## 9-Oxo-10E,12Z-octadecadienoic acid

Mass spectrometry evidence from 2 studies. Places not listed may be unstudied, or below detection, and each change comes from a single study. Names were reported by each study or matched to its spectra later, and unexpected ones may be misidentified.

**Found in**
* jejunum lumen (Homo sapiens) | 1 study
* small intestine lumen (microbial community with Homo sapiens) | 1 study
* stool (microbial community with Homo sapiens) | 1 study